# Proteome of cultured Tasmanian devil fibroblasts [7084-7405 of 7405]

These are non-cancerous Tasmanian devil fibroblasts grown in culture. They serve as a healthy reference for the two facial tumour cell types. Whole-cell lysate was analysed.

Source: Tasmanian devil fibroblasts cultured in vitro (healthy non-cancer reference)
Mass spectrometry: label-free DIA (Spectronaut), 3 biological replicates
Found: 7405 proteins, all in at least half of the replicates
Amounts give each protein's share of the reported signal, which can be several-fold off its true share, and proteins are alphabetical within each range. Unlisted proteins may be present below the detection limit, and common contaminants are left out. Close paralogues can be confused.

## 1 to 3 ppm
Gene	Protein
A0A7N4NIB1	5-hydroxyisourate hydrolase
A0A7N4NTV6	Ankyrin repeat domain 54
A0A7N4NY57	Hormone-sensitive lipase N-terminal domain-containing protein
A0A7N4PXH6	Tonsoku-like protein
AFG1L	AFG1 like ATPase
AFP	Alpha fetoprotein
AK6	Adenylate kinase isoenzyme 6
AKAP7	A-kinase anchoring protein 7
ANKRD16	Ankyrin repeat domain 16
ANKRD52	Ankyrin repeat domain 52
ARAP3	ArfGAP with RhoGAP domain, ankyrin repeat and PH domain 3
ARHGAP19	Rho GTPase activating protein 19
ARMC9	LisH domain-containing protein ARMC9
ATAT1	Alpha-tubulin N-acetyltransferase 1
ATG14	Autophagy related 14
AUTS2	Activator of transcription and developmental regulator AUTS2
BAZ2A	Bromodomain adjacent to zinc finger domain 2A
BCL2L11	BCL2 like 11
BMPR1A	receptor protein serine/threonine kinase
BNC2	Basonuclin 2
BORCS8	BLOC-1 related complex subunit 8
BRDT	Bromodomain testis associated
C1QTNF3	C1q and TNF related 3
CCDC85B	Coiled-coil domain containing 85B
CDCA7	Cell division cycle associated 7
CDK2AP1	Cyclin dependent kinase 2 associated protein 1
CENPI	Centromere protein I
CENPS	Centromere protein S
CEP78	Centrosomal protein 78
CHD9	DNA helicase
CIB1	Calcium and integrin binding 1
CLCN6	Chloride channel protein
CLN3	Battenin
CRABP2	Cellular retinoic acid binding protein 2
CTSC	Dipeptidyl peptidase 1
CUL9	Cullin 9
DCUN1D4	DCN1-like protein
DDX11	Helicase ATP-binding domain-containing protein
DFFA	DNA fragmentation factor subunit alpha
DGLUCY	D-glutamate cyclase
DHX32	DEAH-box helicase 32 (putative)
DOP1A	DOP1 leucine zipper like protein A
DPH7	Uncharacterized protein
DROSHA	Drosha ribonuclease III
EFEMP1	EGF containing fibulin extracellular matrix protein 1
EGFR	Receptor protein-tyrosine kinase
ELK3	ETS transcription factor ELK3
ENOSF1	L-fuconate dehydratase
ENPP1	SMB domain-containing protein
ENTR1	Endosome-associated-trafficking regulator 1
EPAS1	Endothelial PAS domain protein 1
EPB41	Protein 4.1
ERCC8	ERCC excision repair 8, CSA ubiquitin ligase complex subunit
FAM118A	Family with sequence similarity 118 member A
FANCA	FA complementation group A
FASTKD1	FAST kinase domains 1
FBXO42	F-box protein 42
FNDC1	Fibronectin type III domain containing 1
FRS2	Fibroblast growth factor receptor substrate 2
G3VC30	Pyruvate kinase
G3VVL9	CARD domain-containing protein
GAL3ST1	Galactose-3-O-sulfotransferase 1
GALNT5	Polypeptide N-acetylgalactosaminyltransferase
GINS1	DNA replication complex GINS protein PSF1
GON4L	Myb-like domain-containing protein
GTSE1	G2 and S phase-expressed protein 1 N-terminal domain-containing protein
GUCY1B1	guanylate cyclase
HECA	Hdc homolog, cell cycle regulator
HIGD1A	HIG1 domain-containing protein
HMBOX1	Homeobox containing 1
HMGXB4	HMG-box containing 4
HPS1	HPS1 biogenesis of lysosomal organelles complex 3 subunit 1
IFT81	IFT81 calponin homology domain-containing protein
IGFBP7	Insulin like growth factor binding protein 7
ING1	Inhibitor of growth protein
ING5	Inhibitor of growth protein
JMJD7	Jumonji domain containing 7
KANK1	Uncharacterized protein
KANSL3	KANL3/Tex30 alpha/beta hydrolase-like domain-containing protein
KAT14	Lysine acetyltransferase 14
KATNBL1	Katanin regulatory subunit B1 like 1
KCNN4	Potassium calcium-activated channel subfamily N member 4
KLHL18	Kelch like family member 18
KLHL24	Kelch like family member 24
KLHL5	Kelch like family member 5
LIN54	Lin-54 DREAM MuvB core complex component
LIPG	Lipase G, endothelial type
LOC100913205	Lipocalin/cytosolic fatty-acid binding domain-containing protein
LOC100923299	Methyl-CpG binding domain protein 1
LOC100925589	Olfactory receptor
LOC100925641	Interferon induced protein with tetratricopeptide repeats 5
LOC100925748	Uncharacterized protein
LOC100929268	Uncharacterized protein
LOC100930365	Protoheme IX farnesyltransferase, mitochondrial
LOC100930449	Uncharacterized protein
LOC100930696	F-box protein 6
LOC105749106	Spermatogenesis associated 2
LOC105750810	Nucleoside diphosphate kinase-like domain-containing protein
LOC116419472	Uncharacterized protein
LRATD2	LRAT domain containing 2
LRIG2	Leucine rich repeats and immunoglobulin like domains 2
LRP6	Low-density lipoprotein receptor-related protein
LRRC28	Leucine rich repeat containing 28
LRRC42	Leucine-rich repeat-containing protein 42
LRRC8E	Leucine rich repeat containing 8 VRAC subunit E
MAP3K15	mitogen-activated protein kinase kinase kinase
MAPKBP1	Mitogen-activated protein kinase binding protein 1
MASTL	Microtubule associated serine/threonine kinase like
MEIS1	Meis homeobox 1
METTL17	Methyltransferase like 17
METTL8	tRNA N(3)-methylcytidine methyltransferase
MFAP2	Microfibril associated protein 2
MGAT5	alpha-1,6-mannosyl-glycoprotein 6-beta-N-acetylglucosaminyltransferase
MITF	Melanocyte inducing transcription factor
MLIP	Muscular LMNA interacting protein
MMP11	Peptidase metallopeptidase domain-containing protein
MMP19	Matrix metallopeptidase 19
MMS22L	Protein MMS22-like
MSL3	MSL complex subunit 3
N4BP2L2	NEDD4 binding protein 2 like 2
NRG1	Pro-neuregulin-1, membrane-bound isoform
NSD1	Nuclear receptor binding SET domain protein 1
NUF2	Kinetochore protein Nuf2 N-terminal domain-containing protein
NUS1	ditrans,polycis-polyprenyl diphosphate synthase [(2E,6E)-farnesyldiphosphate specific]
PCGF6	Polycomb group ring finger 6
PDE4D	Phosphodiesterase
PHC1	Polyhomeotic homolog 1
PHF20L1	PHD finger protein 20-like protein 1
PHF21A	PHD finger protein 21A
PIK3CB	phosphatidylinositol-4,5-bisphosphate 3-kinase
PKNOX1	PBX/knotted 1 homeobox 1
PLEKHB1	Pleckstrin homology domain containing B1
PLPP1	Phospholipid phosphatase 1
PLXNA3	Plexin A3
POLI	DNA polymerase iota
POMT2	Dolichyl-phosphate-mannose--protein mannosyltransferase
PPDPF	Pancreatic progenitor cell differentiation and proliferation factor
PPIP5K1	Inositol hexakisphosphate and diphosphoinositol-pentakisphosphate kinase
PRDM10	PR domain zinc finger protein 10
PSMC3IP	Homologous-pairing protein 2 homolog
PTGR1	Prostaglandin reductase 1
QSER1	Glutamine and serine rich 1
R3HCC1	R3H domain-containing protein
RALGDS	Ral guanine nucleotide dissociation stimulator
REPIN1	C2H2-type domain-containing protein
RFWD3	Ring finger and WD repeat domain 3
RGS10	Regulator of G protein signaling 10
RLF	RLF zinc finger
RLIM	RING-type domain-containing protein
RND2	Rho family GTPase 2
RNF130	RING-type domain-containing protein
RNLS	Renalase, FAD dependent amine oxidase
RPUSD3	RNA pseudouridine synthase D3
RUSC2	RUN and SH3 domain containing 2
RWDD2B	RWD domain containing 2B
S100B	Protein S100-B
SALL1	Spalt like transcription factor 1
SATB2	DNA-binding protein SATB
SCAI	Suppressor of cancer cell invasion
SENP2	SUMO specific peptidase 2
SERPINA6	Serpin domain-containing protein
SESN2	Sestrin 2
SINHCAF	SIN3-HDAC complex associated factor
SKA3	Spindle and kinetochore-associated protein 3
SLC25A26	Solute carrier family 25 member 26
SLC25A33	Solute carrier family 25 member 33
SLC25A39	Mitochondrial glutathione transporter SLC25A39
SLC25A42	Solute carrier family 25 member 42
SLC25A43	Solute carrier family 25 member 43
SMIM5	Small integral membrane protein 5
SNX14	Sorting nexin 14
SNX29	Sorting nexin 29
SPIRE1	Spire type actin nucleation factor 1
SS18L1	Uncharacterized protein
SSH2	protein-serine/threonine phosphatase
ST3GAL2	ST3 beta-galactoside alpha-2,3-sialyltransferase 2
STK16	Serine/threonine kinase 16
STK36	Serine/threonine kinase 36
SUPT20H	SPT20 homolog, SAGA complex component
SUSD6	Sushi domain containing 6
SVEP1	Sushi, von Willebrand factor type A, EGF and pentraxin domain containing 1
TAF8	Transcription initiation factor TFIID subunit 8
TBL1X	LisH domain-containing protein
THADA	tRNA (32-2'-O)-methyltransferase regulator THADA
TMEM192	Transmembrane protein 192
TMEM201	Transmembrane protein 201
TMEM208	Transmembrane protein 208
TMEM69	Transmembrane protein 69
TMEM94	Transmembrane protein 94
TNS2	Tensin 2
TRIM36	RING-type E3 ubiquitin transferase
TRMT61B	tRNA (adenine(58)-N(1))-methyltransferase
TRPC4AP	Transient receptor potential cation channel subfamily C member 4 associated protein
TRUB2	TruB pseudouridine synthase family member 2
TTC13	Tetratricopeptide repeat domain 13
USP32	Ubiquitin carboxyl-terminal hydrolase 15
VCPKMT	Valosin containing protein lysine methyltransferase
WDR73	WD repeat domain 73
WWC2	WW and C2 domain containing 2
ZCRB1	Zinc finger CCHC-type and RNA-binding motif-containing protein 1
ZNF516	Zinc finger protein 516
ZNF592	Zinc finger protein 592
ZNF672	C2H2-type domain-containing protein
ZNF687	Zinc finger protein 687
ZNRF2	Zinc and ring finger 2
ZSWIM9	SWIM-type domain-containing protein

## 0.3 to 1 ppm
Gene	Name
A0A7N4NZT2	Uncharacterized protein
A0A7N4P0P1	C2H2-type domain-containing protein
A0A7N4P173	tRNA wybutosine-synthesizing protein 3 homolog
A0A7N4PGW7	ubiquitinyl hydrolase 1
A0A7N4PW48	Protein kinase domain-containing protein
ADNP2	ADNP homeobox 2
ALG8	Alpha-1,3-glucosyltransferase
ANKRD11	Ankyrin repeat domain containing 11
ARHGAP36	Rho-GAP domain-containing protein
ARID5A	ARID domain-containing protein
BTBD9	BTB/POZ domain-containing protein 9
C5orf63	Glutaredoxin-like protein
C9orf72	C9orf72-SMCR8 complex subunit
CAPN15	Calpain 15
CCDC71	Coiled-coil domain containing 71
CCNC	Cyclin C
CCND2	Cyclin D2
CENPH	Centromere protein H C-terminal domain-containing protein
CEP290	Centrosomal protein of 290kDa coiled-coil region domain-containing protein
CLSTN1	Calsyntenin 1
CPTP	Ceramide-1-phosphate transfer protein
DNAH11	Dynein axonemal heavy chain 11
DPP10	Dipeptidyl peptidase like 10
DTX4	E3 ubiquitin-protein ligase
DUSP5	Dual specificity protein phosphatase
DYNC2I2	Dynein 2 intermediate chain 2
EGR2	Early growth response 2
EVI5	Ecotropic viral integration site 5
FASTKD3	FAST kinase domains 3
FBXW8	F-box and WD repeat domain containing 8
FKTN	Fukutin
FOXO3	Fork-head domain-containing protein
FSTL3	Follistatin like 3
G3WZG8	2'-5' oligoadenylate synthase
GLI3	GLI family zinc finger 3
IBTK	Inhibitor of Bruton tyrosine kinase
ICE1	Little elongation complex subunit 1
ICE2	Interactor of little elongation complex ELL subunit 2
IDNK	Gluconokinase
IFT43	Intraflagellar transport 43
IL13RA2	Fibronectin type-III domain-containing protein
KCTD7	BTB domain-containing protein
KIAA1671	Tankyrase 1-binding protein C-terminal domain-containing protein
LAGE3	L antigen family member 3
LOC100919053	Zinc finger protein 420-like
LOC100920026	Zinc finger protein 420-like
LOC100924622	Rab-GAP TBC domain-containing protein
LOC100925857	C2H2-type domain-containing protein
LOC100928454	Zinc finger protein 2 homolog
LOC100928618	tRNA (uracil(54)-C(5))-methyltransferase
LOC100928819	Grh/CP2 DB domain-containing protein
LOC111720302	C2H2-type domain-containing protein
LOC116422027	Uncharacterized protein
LRP2	LDL receptor related protein 2
LRRC75A	Leucine rich repeat containing 75A
MBTPS1	Membrane bound transcription factor peptidase, site 1
MEX3A	Mex-3 RNA binding family member A
MICU3	Mitochondrial calcium uptake family member 3
MIS18BP1	SANTA domain-containing protein
MLX	BHLH domain-containing protein
MYL4	Myosin light chain 4
N4BP2	NEDD4 binding protein 2
NET1	Neuroepithelial cell transforming 1
NR2F2	Nuclear receptor subfamily 2 group F member 2
PDSS1	Decaprenyl diphosphate synthase subunit 1
PICK1	PRKCA-binding protein
PLXNA4	Plexin A4
RAD51AP1	RAD51 associated protein 1
RASSF4	Ras association domain family member 4
RCCD1	RCC1 domain containing 1
REST	C2H2-type domain-containing protein
RNF34	Ring finger protein 34
SCML2	SAM domain-containing protein
SNX13	Sorting nexin 13
SORL1	Sortilin-related receptor
TCTN3	Tectonic domain-containing protein
TFAP4	Transcription factor AP-4
THBS4	Thrombospondin 4
THNSL2	Threonine synthase-like 2
TLK1	Tousled like kinase 1
TLNRD1	Talin rod domain containing 1
TMCO4	Transmembrane and coiled-coil domains 4
TP53	Cellular tumor antigen p53
TPGS1	Tubulin polyglutamylase complex subunit 1
TRIM14	Tripartite motif containing 14
UBE3D	E3 ubiquitin-protein ligase E3D
UBIAD1	UbiA prenyltransferase domain-containing protein 1
UCP2	Uncoupling protein 2
ULK2	non-specific serine/threonine protein kinase
USP6NL	USP6 N-terminal like
WBP1L	WW domain binding protein 1 like
WNK4	non-specific serine/threonine protein kinase
ZBTB1	Zinc finger and BTB domain containing 1
ZDHHC8	Palmitoyltransferase
ZNF131	Zinc finger protein 131
ZNF3	Zinc finger protein 3
ZNF629	Zinc finger protein 629
ZNF746	Zinc finger protein 746
ZNF865	Zinc finger protein 865
ZNRF1	Zinc and ring finger 1

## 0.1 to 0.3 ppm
Gene name	Protein name
ADAMTS5	ADAM metallopeptidase with thrombospondin type 1 motif 5
FAM133B	Family with sequence similarity 133 member B
FOXF1	Forkhead box F1
FRA10AC1	FRA10A associated CGG repeat 1
G3W738	Uncharacterized protein
LOC100935414	Transmembrane protein 176B
LOC105749456	Zinc finger protein 420-like
ODF2L	Outer dense fiber of sperm tails 2 like
PLPP7	Phospholipid phosphatase 7 (inactive)
SLC35E3	Solute carrier family 35 member E3
SMYD4	SET and MYND domain-containing protein 4
ZNF219	Zinc finger protein 219

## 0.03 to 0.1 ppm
Symbol	Protein
E4F1	E4F transcription factor 1
LOC100915720	Uncharacterized protein

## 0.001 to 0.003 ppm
Gene	Name
GLI2	GLI family zinc finger 2

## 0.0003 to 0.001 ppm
Symbol	Protein
CLMP	CXADR like membrane protein